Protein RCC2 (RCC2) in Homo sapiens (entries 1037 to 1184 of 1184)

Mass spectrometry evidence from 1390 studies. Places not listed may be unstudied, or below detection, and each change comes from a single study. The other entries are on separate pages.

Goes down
embryoid bodies differentiated from human HS980 embryonic stem cells vs human HS980 embryonic stem cells | embryoid body differentiation vs undifferentiated stem cells | 1.5-fold (n=3)
patient-derived GNS166 glioma stem cells cultured as adherent neural stem cell cultures | 5 µM FRB56 vs untreated | 1.7-fold (n=4)
human HCC827 lung adenocarcinoma cells | gefitinib-resistant HCC827/GR vs parental HCC827 | 2.4-fold (n=3)
human HEK293T cells | cPDS vs untreated | 1.7-fold (n=5)
FBXO31-knockout human HEK293T cells carrying Shield-1-inducible DD-FLAG-FBXO31 | FBXO31 D334N vs wild-type FBXO31, both induced with Shield-1 for 12 h | 1.4-fold (n=3)
human induced pluripotent stem cells undergoing hepatogenic differentiation | day 12 of hepatogenic differentiation vs day 0 undifferentiated | 17-fold (n=4)
human induced pluripotent stem cells undergoing hepatogenic differentiation | day 12 of HC3X differentiation vs day 0 undifferentiated | 29-fold (n=4)
human induced pluripotent stem cells undergoing hepatogenic differentiation | day 20 of HC3X differentiation vs day 0 undifferentiated | 22-fold (n=4)
human HMC3 microglial cells | narciclasine (24 h) vs DMSO | 1.6-fold (n=3)
human HMC3 microglial cells | Torin2 (24 h) vs DMSO | 2.2-fold (n=3)
human HT-1080 fibrosarcoma cells | miR-940 overexpression vs control pre-miR transfection | 1.6-fold (n=4)
human HT-1080 cells | PSTK knockout vs wild type | 1.7-fold (n=5)
human HT-1080 cells | PSTK knockout vs wild type, both treated with BSO | 1.7-fold (n=5)
human hTERT RPE-1 retinal pigment epithelial cells | ionizing radiation-induced senescence vs proliferating cells | 2.6-fold (n=4)
human imBMEP-A immortalized bone marrow erythroid progenitor cells | day 7 vs day 0 of differentiation | 3.2-fold (n=8)
NP-40-insoluble fraction of human IMR90 lung fibroblasts | replicative senescent vs proliferative, both ATP-supplemented | 1.6-fold (n=4)
NP-40-soluble fraction of human IMR90 lung fibroblasts | replicative senescent vs proliferative | 1.8-fold (n=4)
NP-40-soluble fraction of human IMR90 lung fibroblasts | replicative senescent vs proliferative, both ATP-supplemented | 1.7-fold (n=4)
total lysate of human IMR90 lung fibroblasts | replicative senescent vs proliferative | 1.7-fold (n=4)
proliferative early-passage human IMR90 lung fibroblasts | Inflachromene (5 days) vs untreated | 2.3-fold (n=3)
proliferative early-passage human IMR90 lung fibroblasts | DMAG-17 (3 days) vs untreated | 2-fold (n=3)
proliferative early-passage human IMR90 lung fibroblasts | serum starvation (0.01% FBS, 1 day) vs complete medium | 1.5-fold (n=3)
human IMR90 lung fibroblasts | replicative senescence vs proliferative cells | 1.6-fold (n=4)
induced hepatocytes differentiated from human iPSCs in culture vs human induced pluripotent stem cells | induced hepatocytes vs iPSCs, both control | 7.5-fold (n=5)
human hiPSC-derived Ngn2-induced neurons vs human hiPSCs | Ngn2-induced neurons (18 days) vs hiPSCs | 7.1-fold (n=2)
human iPSC-derived NGN2-induced glutamatergic neurons | differentiation time point 10 vs time point 1 | 3.6-fold (n=2)
H9 human embryonic stem cells differentiating into induced neurons by NGN2 induction | day 1 vs day 0 of neuronal differentiation | 1.5-fold (n=2)
H9 human embryonic stem cells differentiating into induced neurons by NGN2 induction | day 2 vs day 0 of neuronal differentiation | 2-fold (n=2)
H9 human embryonic stem cells differentiating into induced neurons by NGN2 induction | day 4 vs day 0 of neuronal differentiation | 2.7-fold (n=2)
H9 human embryonic stem cells differentiating into induced neurons by NGN2 induction | day 6 vs day 0 of neuronal differentiation | 2.8-fold (n=2); this study has 3 more such comparisons
human iPSC-derived NGN2-induced glial-free excitatory neurons (igNeurons) differentiated from iPSCs | 9 days of differentiation vs undifferentiated iPSCs | 11-fold (n=3)
human iPSC-derived NGN2-induced glial-free excitatory neurons (igNeurons) differentiated from iPSCs | day 15 vs day 9 of differentiation | 1.9-fold (n=3)
human iPSC-derived NGN2-induced glial-free excitatory neurons (igNeurons) differentiated from iPSCs | day 40 neurons vs undifferentiated iPSCs | 37-fold (n=3)
human iPSC-derived cells carrying doxycycline-inducible NGN2, cultured feeder-free | day 7 of neuronal induction vs undifferentiated iPSCs | 6.1-fold (n=3)
human iPSC-derived cells carrying doxycycline-inducible NGN2, cultured feeder-free | day 14 of neuronal induction vs undifferentiated iPSCs | 7.2-fold (n=3)
human iPSC-derived cardiomyocytes | day 60 vs day 5 of maturation, wild type | 9.5-fold (n=3)
human iPSC-derived cardiomyocytes | day 60 vs day 5 of maturation, cTnC D65A mutant | 5.3-fold (n=3)
human iPSC-derived endothelial cells vs human induced pluripotent stem cells | iPSC-derived endothelial cells (day 21) vs undifferentiated iPSCs | 4.3-fold (n=3)
human induced pluripotent stem cells differentiated into keratinocytes in culture | day 17 of differentiation vs day 0 | 3-fold (n=5)
human KOLF2.1J iPSCs differentiated into neurons in culture | day 7 of neuronal differentiation vs undifferentiated iPSCs | 3.9-fold (n=5)
human KOLF2.1J iPSCs differentiated into neurons in culture | day 10 of neuronal differentiation vs undifferentiated iPSCs | 4.9-fold (n=5)
human KOLF2.1J iPSCs differentiated into neurons in culture | day 14 of neuronal differentiation vs undifferentiated iPSCs | 7-fold (n=5)
human KOLF2.1J iPSCs differentiated into neurons in culture | day 21 of neuronal differentiation vs undifferentiated iPSCs | 10-fold (n=5)
human KOLF2.1J iPSCs differentiated into neurons in culture | day 28 of neuronal differentiation vs undifferentiated iPSCs | 12-fold (n=5)
human NGN3-inducible iPSC-derived neurons (NGN3m line) differentiated in culture | day 3 vs day 0 of doxycycline-induced NGN3 differentiation | 1.8-fold (n=3)
human NGN3-inducible iPSC-derived neurons (NGN3m line) differentiated in culture | day 5 vs day 0 of doxycycline-induced NGN3 differentiation | 3.7-fold (n=3)
human NGN3-inducible iPSC-derived neurons (NGN3m line) differentiated in culture | day 5 vs day 3 of doxycycline-induced NGN3 differentiation | 2.1-fold (n=3)
human Ff-I01 iPSCs differentiated into hepatocyte-like cells in 2D culture | day 4 of differentiation vs day 0 iPSCs | 2.5-fold (n=2)
human Ff-I01 iPSCs differentiated into hepatocyte-like cells in 2D culture | day 7 of differentiation vs day 0 iPSCs | 2.8-fold (n=3)
human Ff-I01 iPSCs differentiated into hepatocyte-like cells in 2D culture | day 9 of differentiation vs day 0 iPSCs | 3.2-fold (n=3)
human Ff-I01 iPSCs differentiated into hepatocyte-like cells in 2D culture | day 11 of differentiation vs day 0 iPSCs | 4.1-fold (n=3); this study has 3 more such comparisons
human jejunal enteroids derived from adult stem cells | apical-out suspension culture vs Matrigel culture, both in differentiation medium for 6 days | 4.9-fold (n=4)
human JMSU1 bladder cancer cells | erdafitinib-resistant vs parental | 1.5-fold (n=3)
lysosomes isolated by Lyso-IP from human K562 CRISPRi cells (total lysosomal extract) | ATP6V1E1 knockdown vs non-targeting control | 2.5-fold (n=3)
immortalized human KM155C25 skeletal muscle satellite cells | differentiation day 3 (72 h) vs proliferating myoblasts (day -1) | 1.4-fold (n=3)
immortalized human KM155C25 skeletal muscle satellite cells | differentiation day 4 (96 h) vs proliferating myoblasts (day -1) | 1.4-fold (n=3)
RNA-crosslinked protein interphase (OOPS) from human KU812 cells | RUNX1 depletion vs control | 1.7-fold (n=3)
human LNCaP prostate cancer cells vs human RWPE-1 benign prostate epithelial cells | LNCaP prostate cancer cells vs benign RWPE-1 cells, both in MEM | 2-fold (n=3)
human LNCaP cells grown in charcoal-stripped serum medium | 10 nM R1881 vs ethanol vehicle | 2.8-fold (n=3)
human LUHMES cells differentiated towards neurons in culture | day 15 of differentiation vs day 0, wild type | 1.8-fold (n=3)
monocyte-derived myeloid cells from healthy human blood donors vs monocytes from healthy human blood donors | M1 macrophages vs monocytes | 3.7-fold (n=3)
monocyte-derived myeloid cells from healthy human blood donors vs monocytes from healthy human blood donors | M2 macrophages vs monocytes | 3.5-fold (n=3)
human MCF10A cells | TGF-β1 (10 days) vs untreated | 1.5-fold (n=2)
human MCF7 breast cancer cells | STARD7 shRNA knockdown vs control shRNA | 1.9-fold (n=3)
human MDA-MB-231 breast cancer cells | palbociclib (7 days) vs DMSO, in serum-containing medium | 2.4-fold (n=2)
human MDA-MB-231 breast cancer cells | palbociclib (7 days) vs DMSO, serum-free medium for the last 24 h | 2.1-fold (n=3)
serum-free culture medium of human MDA-MB-231 breast cancer cells | palbociclib (7 days) vs DMSO | 1.3-fold (n=3)
human MDA-MB-231 breast cancer cells vs human MCF-10A breast epithelial cells | MDA-MB-231 triple-negative breast cancer cells vs non-tumorigenic MCF-10A cells | 1.8-fold (n=9)
human MDA-MB-231 triple-negative breast cancer cells | radioresistant vs parental (radiosensitive) | 1.9-fold (n=3)
WHO grade I meningioma tumour tissue from patients | formalin-fixed paraffin-embedded vs fresh frozen preservation | 1.6-fold (n=8)
human iPSC-derived patterned motor neurons | differentiation time point 10 vs time point 1 | 2.8-fold (n=2)
primary human myotubes differentiated in culture from skeletal muscle myoblasts in serum-free medium | day 10 vs day 1 of differentiation, without IGF1 | 1.5-fold (n=4)
primary human myotubes differentiated in culture from skeletal muscle myoblasts in serum-free medium | day 10 vs day 1 of differentiation, with IGF1 | 1.7-fold (n=4)
neural progenitor cells differentiated from human induced pluripotent stem cells vs human induced pluripotent stem cells | neural progenitor cells vs pluripotent stem cells | 3.1-fold (n=6)
iPSC-derived neural stem cells from human donors | 3D neurosphere culture vs 2D monolayer culture | 1.7-fold (n=5)
3D neural stem cell spheroids derived from human SBAD2 iPSCs by neural induction vs human SBAD2 induced pluripotent stem cells | day 21 neural stem cells vs day 0 iPSCs | 2.4-fold (n=5)
pancreatic cells differentiated in vitro from human embryonic stem cell line HUES8 | day 59 duct-like organoids vs day 13 pancreatic progenitors | 1.6-fold (n=3)
human PC3 prostate cancer cells vs human RWPE-1 benign prostate epithelial cells | PC3 prostate cancer cells vs benign RWPE-1 cells, both in MEM | 2.5-fold (n=3)
human ReNcell neural stem cells differentiated into neurons | day 8 vs day 0 of neuronal induction, 2D culture | 2.4-fold (n=2)
human ReNcell neural stem cells differentiated into neurons | day 18 vs day 0 of neuronal induction, 2D culture | 2.7-fold (n=2)
human ReNcell neural stem cells differentiated into neurons | day 18 vs day 0 of neuronal induction, 3D culture | 2.4-fold (n=2)
human RPE1 cells arrested in G1 with palbociclib | enlarged cells vs contact-inhibited cells, both in palbociclib for 6 days | 1.5-fold (n=3)
human SH-SY5Y neuroblastoma cells | FT671 vs DMSO, undifferentiated | 1.9-fold (n=3)
human SH-SY5Y neuroblastoma cells | retinoic acid in 10% FBS for 6 days vs undifferentiated | 2.3-fold (n=3)
human SH-SY5Y neuroblastoma cells | retinoic acid then retinoic acid plus TPA in 10% FBS for 6 days vs undifferentiated | 1.8-fold (n=3)
human SH-SY5Y neuroblastoma cells | retinoic acid in 3% FBS for 6 days vs undifferentiated | 1.6-fold (n=3)
human SH-SY5Y neuroblastoma cells | differentiation for 10 days vs undifferentiated, wild type | 1.9-fold (n=3)
human SKOV3-IP1 ovarian cancer cells | 500 nM decitabine vs untreated | 1.5-fold (n=3)
human pluripotent stem cells differentiating into cerebral organoids | 8 days vs 0 min of differentiation | 1.4-fold (n=4)
human SW620 colorectal cancer cells | oxaliplatin vs untreated, both with scramble siRNA | 1.6-fold (n=3)
human SW620 colorectal cancer cells | oxaliplatin vs untreated, both with OGT knockdown | 1.8-fold (n=3)
intact dorsal forebrain-enriched telencephalic organoids grown from human H9 embryonic stem cells | day 90 vs day 60 | 1.3-fold (n=3)
PMA-differentiated human THP-1 macrophages vs human THP-1 cells | PMA-differentiated M0 macrophages vs undifferentiated THP-1 monocytes | 2.5-fold (n=3)
human thymus tissue | type B3 thymoma vs type A thymoma | 2.4-fold (n=5)
human UM-Chor1 chordoma cells expressing Cas9 | TBXT-inhibiting DARPin D4 vs control DARPin E3_5, both with non-targeting sgRNA | 1.8-fold (n=3)
human UM-Chor1 chordoma cells expressing Cas9 | TBXT-inhibiting DARPin D4 vs control DARPin E3_5, both with IGFBP3 knockout | 1.7-fold (n=3)
tissue-engineered human veins | reconditioning with whole blood vs decellularized | 1.4-fold (n=15)
human WI-38 fibroblast cells | aging vs control | 4.6-fold

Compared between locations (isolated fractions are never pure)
Homo sapiens | embryonal carcinoma cells vs foreskin fibroblasts | 420-fold higher (n=3)
Homo sapiens A549 cells | late vs early endosomes, infected without amphotericin B | 1.5-fold lower (n=3)
Homo sapiens | primary adipocytes vs stromal vascular fraction | 2-fold lower (n=7)
Homo sapiens | blood outgrowth endothelial cells vs umbilical vein endothelial cells, both untreated | 2.7-fold lower (n=3)
Homo sapiens culture medium | CAF secretome vs colorectal cancer cell secretome | 1.3-fold lower (n=9)
Homo sapiens | cancer-associated fibroblasts vs cancer cell lines | 2.6-fold lower (n=3)
FACS-sorted T cell populations from peripheral blood of healthy adult volunteers | MAIT cells vs non-MAIT CD8+ T cells | 1.7-fold lower (n=3)
microdissected layers of human developing neocortex | cortical plate vs ventricular zone | 2.1-fold lower (n=4, technical repeats)
Homo sapiens | cultured fibroblasts vs cultured keratinocytes | 2.8-fold lower (n=5)
conditioned medium of human DiFi colorectal cancer cells grown in a 3D hollow-fiber bioreactor | non-vesicular fraction vs small EVs | quantified only in Non-vesicular (n=4)
Homo sapiens | embryonic stem cells vs foreskin fibroblasts | 360-fold higher (n=3)
laser-microdissected epithelial cells from human fallopian tube lesions and high-grade serous carcinoma | FOXJ1-positive vs FOXJ1-negative epithelium | 1.9-fold lower (n=25)
Homo sapiens | fibroblasts vs embryonic stem cells | 6.8-fold lower (n=3)
Homo sapiens | fibroblasts vs iPSCs | 5-fold lower (n=3)
Homo sapiens | foreskin fibroblasts vs H9 embryonic stem cells | 2.4-fold lower (n=3)
Homo sapiens | foreskin fibroblasts vs HS980 embryonic stem cells | 2.6-fold lower (n=3)
Homo sapiens foreskin fibroblasts | nuclear vs cytoplasmic fraction, mock-infected | 13-fold lower (n=3)
Homo sapiens HEK293F cells | nuclear fraction vs cytoplasmic fraction | 2.5-fold higher (n=4)
Homo sapiens | hepatic stellate cells vs hepatocytes | quantified only in Stellate cells (n=3)
Homo sapiens | HT-29 cells vs iPSCs | 1.8-fold lower (n=3)
Homo sapiens | HUVECs vs iPSCs | 6.8-fold lower (n=3)
Homo sapiens iPSC-derived cortical neurons | neurites vs somata, wild-type ZNF804A | 1.7-fold lower (n=5)
sorted cells of the IDH1-mutant astrocytoma-derived line LGG275 after growth factor withdrawal | CD44-negative GLAST-negative oligodendrocyte-like cells vs CD44-positive GLAST-positive astrocyte-like cells | 2.2-fold higher (n=3)
Homo sapiens | low-density vs normal-density neutrophils, both from G-CSF-treated donors | 2-fold higher (n=6)
Homo sapiens | low-density vs normal-density neutrophils, both after surgery | 2.6-fold higher (n=4)
extracellular vesicles from human MDA-MB-231 breast cancer cells | MoVes vs small EVs | 4.7-fold lower (n=3)
Homo sapiens | monocytes vs CD8+ T cells | 1.5-fold higher (n=4)
human neural stem cells | nucleus vs whole cell input | 3.1-fold higher (n=4)
human neural stem cells | nucleus vs cytosol | 3.9-fold higher (n=4)
Homo sapiens | hSYN1::dTomato+ neurons vs SOX2::EGFP+ progenitors at day 60 | 1.7-fold lower (n=3)
Homo sapiens | hSYN1::dTomato+ neurons vs SOX2::EGFP+ progenitors at day 90 | 1.6-fold lower (n=3)
Homo sapiens | hSYN1::dTomato+ neurons vs SOX2::EGFP+ progenitors at day 120 | 1.4-fold lower (n=3)
Homo sapiens | stroma vs tumor epithelium | 2.4-fold lower (n=15)
Homo sapiens | PC3 vs 22RV1 cells, both vehicle controls in full medium | 3-fold higher (n=2)
Homo sapiens | RKO cells vs iPSCs | 4.5-fold lower (n=3)
Homo sapiens | SCC-25 cells vs HSC-6 cells | 2.1-fold higher (n=3)
Homo sapiens | skull vs pelvis | 1.8-fold lower (n=15)
human SW480 colorectal cancer cells | small extracellular vesicles vs cell lysate | quantified only in SW480 lysate (n=3)
human SW480 colorectal cancer cells | small membrane-bound remnants vs cell lysate | 4.6-fold lower (n=3)
human SW620 colorectal cancer cells | large extracellular vesicles vs cell lysate | 39-fold lower (n=3)
human SW620 colorectal cancer cells | small membrane-bound remnants vs cell lysate | 4.1-fold lower (n=3)
Homo sapiens | fibroblast-like synoviocytes vs mesenchymal stromal cells | 1.8-fold lower (n=5)
Homo sapiens | whole adipose tissue vs stromal vascular fraction | 2.2-fold lower (n=7)

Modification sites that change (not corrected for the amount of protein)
K188 acetylation (Q9P258): human HAP1 cells | HDAC3 knockout with catalytically inactive HDAC3 vs wild type | 1.5-fold lower (n=3)
S50 phosphorylation (Q9P258): human 5637 bladder cancer cells | hypoxia and glucose deprivation vs normoxia and glucose-replete | 2.5-fold lower (n=3)
S50 phosphorylation (Q9P258): human BL-2 Burkitt lymphoma cells | 30 min anti-IgM stimulation vs unstimulated, both with DMSO solvent | 1.9-fold lower (n=2)
S51 phosphorylation (Q9P258): human 5637 bladder cancer cells | hypoxia and glucose deprivation vs normoxia and glucose-replete | 2.4-fold lower (n=3)
S51 phosphorylation (Q9P258): human BL-2 Burkitt lymphoma cells | 30 min anti-IgM stimulation vs unstimulated, both with DMSO solvent | 1.6-fold lower (n=2)
S51 phosphorylation (Q9P258): human SW-480 colorectal adenocarcinoma cells | LB-100 (4 µM, 12 h) vs untreated | 1.9-fold lower (n=4)
Y359 phosphotyrosine (Q9P258): orthotopic xenograft tumours of human HPAF-II pancreatic cancer cells in NSG mice | ETC-159 (56 h) vs vehicle | quantified only in vehicle (n=5)